Title: RuvB-like helicase (ISE4) in Arabidopsis thaliana [Q9FJW0]

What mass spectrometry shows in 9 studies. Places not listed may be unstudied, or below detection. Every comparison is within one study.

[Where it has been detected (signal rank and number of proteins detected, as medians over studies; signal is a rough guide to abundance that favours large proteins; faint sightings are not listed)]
mature pollen | #780 of 3700 (1 study)
seed | #1800 of 7800 (1 study)
seedling | #2600 of 4800 (4 studies, 1900 to 3200)

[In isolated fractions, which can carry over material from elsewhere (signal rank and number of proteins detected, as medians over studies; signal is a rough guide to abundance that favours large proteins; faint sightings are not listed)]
inflorescence, nuclei-enriched extract | #280 of 3200 (1 study)
seed, polysomes | #1300 of 6400 (1 study)
seed, monosomes | #1300 of 6300 (1 study)
cell suspension culture, soluble fraction | #1600 of 6000 (1 study)

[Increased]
imbibed (48 h) vs freshly harvested seeds, polysomal fraction — seeds of Arabidopsis thaliana accession Col-0 — 3-fold (n=3)